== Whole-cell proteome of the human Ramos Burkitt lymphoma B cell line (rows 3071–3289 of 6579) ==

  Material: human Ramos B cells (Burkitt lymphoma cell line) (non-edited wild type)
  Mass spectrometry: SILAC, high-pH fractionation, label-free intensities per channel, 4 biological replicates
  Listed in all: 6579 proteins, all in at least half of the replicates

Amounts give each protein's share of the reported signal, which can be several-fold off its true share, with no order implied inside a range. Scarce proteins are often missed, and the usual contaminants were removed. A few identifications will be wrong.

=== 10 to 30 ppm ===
Gene name	Protein name
ABRAXAS2	BRISC complex subunit Abraxas 2
ACBD6	Acyl-CoA-binding domain-containing protein 6
AGGF1	Angiogenic factor with G patch and FHA domains 1
AKAP8L	A-kinase anchor protein 8-like
AKR1C2	Aldo-keto reductase family 1 member C2
ALG13	UDP-N-acetylglucosamine transferase subunit ALG13
ANKZF1	tRNA endonuclease ANKZF1
AP3S1	AP-3 complex subunit sigma-1
APOBEC3C	DNA dC->dU-editing enzyme APOBEC-3C
ARFGAP3	ADP-ribosylation factor GTPase-activating protein 3
ARID1B	AT-rich interactive domain-containing protein 1B
ARIH1	E3 ubiquitin-protein ligase ARIH1
ARL6	ADP-ribosylation factor-like protein 6
ATAD3B	ATPase family AAA domain-containing protein 3B
ATG7	Ubiquitin-like modifier-activating enzyme ATG7
BAG1	BAG family molecular chaperone regulator 1
BAZ2A	Bromodomain adjacent to zinc finger domain protein 2A
BCKDHB	2-oxoisovalerate dehydrogenase subunit beta, mitochondrial
BCL10	B-cell lymphoma/leukemia 10
BNIP1	Vesicle transport protein SEC20
BRAF	Serine/threonine-protein kinase B-raf
BRAT1	Integrator complex assembly factor BRAT1
C9orf78	Splicing factor C9orf78
CAMK1D	Calcium/calmodulin-dependent protein kinase type 1D
CAPG	Macrophage-capping protein
CARS2	Probable cysteine--tRNA ligase, mitochondrial
CASP7	Caspase-7
CCDC12	Coiled-coil domain-containing protein 12
CCDC97	Coiled-coil domain-containing protein 97
CENPT	Centromere protein T
CEP250	Centrosome-associated protein CEP250
CFAP20	Cilia- and flagella-associated protein 20
CHAF1A	Chromatin assembly factor 1 subunit A
CHCHD2/CHCHD2P9	Coiled-coil-helix-coiled-coil-helix domain-containing protein 2
CHD1L	Chromodomain-helicase-DNA-binding protein 1-like
CHEK1	Serine/threonine-protein kinase Chk1
CHID1	Chitinase domain-containing protein 1
CHRAC1	Chromatin accessibility complex protein 1
COMMD4	COMM domain-containing protein 4
COX6A1	Cytochrome c oxidase subunit 6A1, mitochondrial
CPT1A	Carnitine O-palmitoyltransferase 1, liver isoform
CTNND1	Catenin delta-1
CWC22	Pre-mRNA-splicing factor CWC22 homolog
CWC27	Spliceosome-associated protein CWC27 homolog
CXorf38	Uncharacterized protein CXorf38
DDX19B	ATP-dependent RNA helicase DDX19B
DEF6	Differentially expressed in FDCP 6 homolog
DGKA	Diacylglycerol kinase alpha
DIAPH3	Protein diaphanous homolog 3
DIS3L2	DIS3-like exonuclease 2
DOHH	Deoxyhypusine hydroxylase
DRAP1	Dr1-associated corepressor
EEF2K	Eukaryotic elongation factor 2 kinase
ELOVL5	Very long chain fatty acid elongase 5
EMC8	ER membrane protein complex subunit 8
EXOSC8	Exosome complex component RRP43
FAH	Fumarylacetoacetase
FBLL1	RNA 2'-O-methyltransferase FBLL1
FLI1	Friend leukemia integration 1 transcription factor
FN3KRP	Ketosamine-3-kinase
FNBP4	Formin-binding protein 4
FRMD8	FERM domain-containing protein 8
FXN	Frataxin, mitochondrial
GABPA	GA-binding protein alpha chain
GALNT7	N-acetylgalactosaminyltransferase 7
GET4	Golgi to ER traffic protein 4 homolog
GFM2	Ribosome-releasing factor 2, mitochondrial
GGA2	ADP-ribosylation factor-binding protein GGA2
GNA13	Guanine nucleotide-binding protein subunit alpha-13
GPN1	GPN-loop GTPase 1
HAUS6	HAUS augmin-like complex subunit 6
HELZ	Probable helicase with zinc finger domain
HMGCL	Hydroxymethylglutaryl-CoA lyase, mitochondrial
HMGN2	Non-histone chromosomal protein HMG-17
IKBKB	Inhibitor of nuclear factor kappa-B kinase subunit beta
INTS11	Integrator complex subunit 11
INTS2	Integrator complex subunit 2
INTS9	Integrator complex subunit 9
ISY1	Pre-mRNA-splicing factor ISY1 homolog
KAT7	Histone acetyltransferase KAT7
KIF13B	Kinesin-like protein KIF13B
KIFBP	KIF-binding protein
KLC4	Kinesin light chain 4
LEO1	RNA polymerase-associated protein LEO1
LIG4	DNA ligase 4
LIPE	Hormone-sensitive lipase
LRCH4	Leucine-rich repeat and calponin homology domain-containing protein 4
LSM14B	Protein LSM14 homolog B
LTV1	Protein LTV1 homolog
MALT1	Mucosa-associated lymphoid tissue lymphoma translocation protein 1
MCM3AP	Germinal-center associated nuclear protein
MED17	Mediator of RNA polymerase II transcription subunit 17
MED24	Mediator of RNA polymerase II transcription subunit 24
MPDU1	Mannose-P-dolichol utilization defect 1 protein
MPHOSPH8	M-phase phosphoprotein 8
MRPL18	Large ribosomal subunit protein uL18m
MRPL2	Large ribosomal subunit protein uL2m
MRPL27	Large ribosomal subunit protein bL27m
MRPL41	Large ribosomal subunit protein mL41
MRPS14	Small ribosomal subunit protein uS14m
MRPS18A	Large ribosomal subunit protein mL66
MRPS33	Small ribosomal subunit protein mS33
MT-ATP8	ATP synthase F(0) complex subunit 8
MTM1	Myotubularin
MTO1	5-taurinomethyluridine-[tRNA] synthase subunit MTO1, mitochondrial
MYO5C	Unconventional myosin-Vc
NAA35	N-alpha-acetyltransferase 35, NatC auxiliary subunit
NCDN	Neurochondrin
NCOR1	Nuclear receptor corepressor 1
NCOR2	Nuclear receptor corepressor 2
NDUFAF3	NADH dehydrogenase [ubiquinone] 1 alpha subcomplex assembly factor 3
NDUFB7	NADH dehydrogenase [ubiquinone] 1 beta subcomplex subunit 7
NDUFC2/NDUFC2-KCTD14	NADH dehydrogenase [ubiquinone] 1 subunit C2
NF1	Neurofibromin
NFXL1	NF-X1-type zinc finger protein NFXL1
NLRP11	NACHT, LRR and PYD domains-containing protein 11
NSMCE3	Non-structural maintenance of chromosomes element 3 homolog
NUDT1	Oxidized purine nucleoside triphosphate hydrolase
OARD1	ADP-ribose glycohydrolase OARD1
OSBPL3	Oxysterol-binding protein-related protein 3
P3H1	Prolyl 3-hydroxylase 1
P4HA1	Prolyl 4-hydroxylase subunit alpha-1
PARP2	Poly [ADP-ribose] polymerase 2
PDLIM5	PDZ and LIM domain protein 5
PHAX	Phosphorylated adapter RNA export protein
PI4K2A	Phosphatidylinositol 4-kinase type 2-alpha
PIGS	GPI-anchor transamidase component PIGS
PMS2	Mismatch repair endonuclease PMS2
POLR1G	DNA-directed RNA polymerase I subunit RPA34
POLR2J/POLR2J3/POLR2J2	DNA-directed RNA polymerase II subunit RPB11-a
POLR2K	DNA-directed RNA polymerases I, II, and III subunit RPABC4
POLR3D	DNA-directed RNA polymerase III subunit RPC4
PPIL2	RING-type E3 ubiquitin-protein ligase PPIL2
PPOX	Protoporphyrinogen oxidase
PPP3CC	Serine/threonine-protein phosphatase 2B catalytic subunit gamma isoform
PPP3R1	Calcineurin subunit B type 1
PRPF38B	Pre-mRNA-splicing factor 38B
PRUNE1	Exopolyphosphatase PRUNE1
PSME3IP1	PSME3-interacting protein
PTPN6	Tyrosine-protein phosphatase non-receptor type 6
PTPN7	Tyrosine-protein phosphatase non-receptor type 7
RAB3D	Ras-related protein Rab-3D
RAB5B	Ras-related protein Rab-5B
RBBP5	Retinoblastoma-binding protein 5
RBM38/RBM24	RNA-binding protein 38
RBM42	RNA-binding protein 42
RBM5	RNA-binding protein 5
REXO2	Oligoribonuclease, mitochondrial
RIPK1	Receptor-interacting serine/threonine-protein kinase 1
RNF213	E3 ubiquitin-protein ligase RNF213
RNF214	RING finger protein 214
ROCK2	Rho-associated protein kinase 2
RRAGC/RRAGD	Ras-related GTP-binding protein C
RTF2	Replication termination factor 2
RWDD1	RWD domain-containing protein 1
SAP130	Histone deacetylase complex subunit SAP130
SCAF11	Protein SCAF11
SCARB1	Scavenger receptor class B member 1
SCRN2	Secernin-2
SDF2	Stromal cell-derived factor 2
SDF4	45 kDa calcium-binding protein
SEC11C	Signal peptidase complex catalytic subunit SEC11C
SEC61G	Protein transport protein Sec61 subunit gamma
SFSWAP	Splicing factor, suppressor of white-apricot homolog
SLC27A4	Long-chain fatty acid transport protein 4
SMARCAD1	SWI/SNF-related matrix-associated actin-dependent regulator of chromatin subfamily A containing DEAD/H box 1
SP100	Nuclear autoantigen Sp-100
SQLE	Squalene monooxygenase
SRCAP	Helicase SRCAP
SRGAP2	SLIT-ROBO Rho GTPase-activating protein 2
STAMBPL1	AMSH-like protease
SUN2	SUN domain-containing protein 2
TACC3	Transforming acidic coiled-coil-containing protein 3
TAMM41	Phosphatidate cytidylyltransferase, mitochondrial
TAOK3	Serine/threonine-protein kinase TAO3
TASOR	Protein TASOR
TBC1D10C	Carabin
TCF20	Transcription factor 20
TCF3	Transcription factor E2-alpha
TDP2	Tyrosyl-DNA phosphodiesterase 2
TFB2M	Dimethyladenosine transferase 2, mitochondrial
THG1L	Probable tRNA(His) guanylyltransferase
THUMPD3	tRNA (guanine(6)-N(2))-methyltransferase THUMP3
TMA7	Translation machinery-associated protein 7
TNIP1	TNFAIP3-interacting protein 1
TOR1A	Torsin-1A
TOX4	TOX high mobility group box family member 4
TPMT	Thiopurine S-methyltransferase
TRAPPC6A	Trafficking protein particle complex subunit 6A
TRIM24	Transcription intermediary factor 1-alpha
TRIM65	E3 ubiquitin-protein ligase TRIM65
TRIR	Telomerase RNA component interacting RNase
TSEN34	tRNA-splicing endonuclease subunit Sen34
TTC4	Tetratricopeptide repeat protein 4
TTC9C	Tetratricopeptide repeat protein 9C
TTI1	TELO2-interacting protein 1 homolog
TUBGCP4	Gamma-tubulin complex component 4
UBE2G2	Ubiquitin-conjugating enzyme E2 G2
UBE2H	Ubiquitin-conjugating enzyme E2 H
UBFD1	Ubiquitin domain-containing protein UBFD1
UBQLN2	Ubiquilin-2
UBR1	E3 ubiquitin-protein ligase UBR1
UBR2	E3 ubiquitin-protein ligase UBR2
UBR7	Putative E3 ubiquitin-protein ligase UBR7
UQCC2	Ubiquinol-cytochrome c reductase complex assembly factor 2
USP16	Ubiquitin carboxyl-terminal hydrolase 16
USP8	Ubiquitin carboxyl-terminal hydrolase 8
UTP11	Probable U3 small nucleolar RNA-associated protein 11
UTP25	U3 small nucleolar RNA-associated protein 25 homolog
VAMP7	Vesicle-associated membrane protein 7
VAV2	Guanine nucleotide exchange factor VAV2
VPREB3	Pre-B lymphocyte protein 3
VPS25	Vacuolar protein-sorting-associated protein 25
VTI1A	Vesicle transport through interaction with t-SNAREs homolog 1A
WDR44	WD repeat-containing protein 44
XPNPEP3	Xaa-Pro aminopeptidase 3
ZMYM3	Zinc finger MYM-type protein 3
ZNF318	Zinc finger protein 318
ZZEF1	Zinc finger ZZ-type and EF-hand domain-containing protein 1